== N-Acetyllactosamine ==

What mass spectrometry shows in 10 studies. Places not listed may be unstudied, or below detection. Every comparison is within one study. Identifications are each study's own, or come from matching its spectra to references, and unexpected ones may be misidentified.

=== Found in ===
- jejunum lumen (Homo sapiens) | 1 study
- A549 cells (Homo sapiens) | 1 study
- A549 cells (Homo sapiens with Rickettsia parkeri) | 1 study
- urine (Homo sapiens) | 1 study
- brain (Mus musculus) | 1 study
- liver (Mus musculus) | 1 study
- lung airways (Mus musculus) | 1 study
- cortex (Mus musculus) | 1 study
- hippocampus (Mus musculus) | 1 study
- small intestine lumen (microbial community with Homo sapiens) | 1 study

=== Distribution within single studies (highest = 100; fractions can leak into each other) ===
- Mus musculus: medulla 100, olfactory bulb 75, basal ganglia 50, pons 47, down to cerebral cortex 35

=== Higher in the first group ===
- house dust mite sensitization vs saline, filtered air [microdissected lung airways of adult female BALB/c mice]: 3.6-fold (n=8)
- house dust mite sensitization vs saline, filtered air [microdissected lung airways of adult male BALB/c mice]: 4.2-fold (n=8)

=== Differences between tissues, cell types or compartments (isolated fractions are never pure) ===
- cerebellum vs cerebral cortex, both 16 weeks old [Mus musculus]: 1.6-fold higher (n=16)
- olfactory bulb vs cerebral cortex [brain regions of 92-week-old wild-type C57BL/6N mice]: 2-fold higher (n=15)